Lypla1 (Acyl-protein thioesterase 1) in Rattus norvegicus [P70470]

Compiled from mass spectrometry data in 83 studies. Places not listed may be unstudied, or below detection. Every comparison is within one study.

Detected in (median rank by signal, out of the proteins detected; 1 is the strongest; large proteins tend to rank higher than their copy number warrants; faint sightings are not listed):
• kidney tubules — #420 of 5900 (1 study)
• spermatocytes — #530 of 4300 (1 study)
• spermatids — #530 of 4200 (1 study)
• right ventricle — #540 of 3200 (2 studies, 360 to 710)
• kidney — #610 of 4000 (6 studies, 400 to 820)
• Sertoli cells — #680 of 4400 (1 study)
• cardiac fibroblasts — #630 of 2800 (1 study)
• heart left ventricle — #700 of 3300 (4 studies, 410 to 990)
• glomerulus — #980 of 6200 (1 study)
• NR8383 cells — #970 of 6000 (1 study)
• heart — #600 of 2100 (13 studies, middle half 480 to 1000)
• ovary — #650 of 2400 (1 study)
• skeletal muscle — #680 of 2600 (2 studies, 460 to 900)
• left ventricle — #1000 of 5400 (1 study)
• testis — #750 of 3000 (4 studies, 650 to 1100)
• muscle — #530 of 1400 (1 study)
• liver — #810 of 3000 (12 studies, middle half 780 to 940)
• lung — #1100 of 5100 (3 studies, 800 to 1500)
• primary hepatocytes — #720 of 2200 (1 study)
• heart ventricle — #720 of 2100 (1 study)
• bone marrow mesenchymal stromal cells — #1300 of 7300 (1 study)
• thymus — #1100 of 3800 (1 study)
• cardiomyocytes — #1100 of 4000 (3 studies, 780 to 2100)
• submandibular gland — #1200 of 4700 (1 study)
• cerebellum molecular layer — #1200 of 5100 (1 study)
• left atrium — #1300 of 5600 (1 study)
• cerebellar white matter — #1200 of 4900 (1 study)
• atrial cardiomyocytes — #1200 of 4400 (1 study)
• cochlea — #860 of 2000 (1 study)
• INS-1E cells — #1900 of 10000 (1 study)
• right atrium — #1500 of 5700 (1 study)
• prostate — #1200 of 3900 (1 study)
• PC12 cells — #1200 of 3600 (3 studies, 870 to 2100)
• spleen — #1000 of 2600 (1 study)
• cultured neuronal cells — #1700 of 6300 (1 study)
• plantaris muscle — #720 of 1100 (1 study)
• cerebral cortex — #1400 of 3900 (1 study)
• oligodendrocyte precursor cells — #1300 of 3400 (1 study)
• bronchoalveolar lavage fluid — #750 of 1100 (1 study)
• trigeminal ganglion — #1600 of 4800 (1 study)
• colon — #1000 of 1800 (1 study)
• C6 cells — #920 of 1300 (1 study)
• NR8383 macrophages — #920 of 1300 (1 study)
• brain — #1500 of 3100 (6 studies, 1200 to 3000)
• spinal cord — #2200 of 5500 (4 studies, 1400 to 2700)
• INS-1 cells — #2100 of 4600 (1 study)
• medial prefrontal cortex — #2100 of 4500 (1 study)
• hippocampus — #2400 of 5600 (5 studies, 1800 to 3200)
• frontal cortex — #2400 of 5800 (2 studies, 2300 to 2600)
• RCS cells — #1900 of 3400 (1 study)
• lateral septum — #2000 of 3800 (1 study)
• primitive heart tube — #2900 of 7100 (1 study)
• heart primordium — #3200 of 7200 (1 study)
• nucleus accumbens — #3000 of 5900 (2 studies, 2900 to 3000)
• medial amygdala — #2800 of 4500 (1 study)
• cortical neurons — #3000 of 4700 (1 study)
• neurointermediate lobe of pituitary — #3900 of 7400 (2 studies, 3800 to 4000)

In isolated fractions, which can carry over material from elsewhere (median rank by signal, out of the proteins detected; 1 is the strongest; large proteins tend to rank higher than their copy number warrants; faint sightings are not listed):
• juxtamedullary renal cortex, depleted of abundant proteins — #310 of 1500 (1 study)
• outer renal cortex, depleted of abundant proteins — #320 of 1500 (1 study)
• INS-1E cells, cytoplasm — #1100 of 6800 (1 study)

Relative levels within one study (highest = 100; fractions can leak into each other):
• right ventricle 100, left ventricle 61, left atrium 37, right atrium 30
• kidney 100, liver 79, heart 73, skeletal muscle 64, down to spleen 17
• kidney 100, testis 52, skeletal muscle 41, lung 36
• fractions of INS-1E cells: cytoplasm 100, whole 44, membranes 11, nucleus 5

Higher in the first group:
• membrane-enriched fraction of rat L6 myoblast cell line differentiated into myotubes; 7-day myotubes vs undifferentiated myoblasts: 1.6-fold (n=3)

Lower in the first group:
• rat RCS chondrosarcoma cells; Torin1 vs untreated, wild type: 1.5-fold (n=4)

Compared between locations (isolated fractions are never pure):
• Rattus norvegicus; brain vs liver: 1.9-fold lower (n=3)
• Rattus norvegicus INS-1E cells; cytoplasm vs total lysate: 1.8-fold higher (n=3)
• Rattus norvegicus INS-1E cells; membrane fraction vs total lysate: 4.9-fold lower (n=3)
• Rattus norvegicus INS-1E cells; nucleus vs total lysate: 10-fold lower (n=3)
• Rattus norvegicus; kidney vs lung: 4-fold higher (n=8, technical repeats)
• Rattus norvegicus; tubules vs glomeruli, after ex vivo perifusion: 4-fold higher (n=3)
• heart tissue of rats; left atrium vs left ventricle: 1.6-fold lower (n=3)
• Rattus norvegicus; liver vs brain: 3.7-fold higher (n=8, technical repeats)
• Rattus norvegicus; lung vs kidney: 3-fold lower (n=4)
• heart tissue of rats; right atrium vs right ventricle: 3.3-fold lower (n=3)
• Rattus norvegicus; leg muscle vs kidney: 2.2-fold lower (n=4)
• Rattus norvegicus; testis vs kidney: 1.9-fold lower (n=4)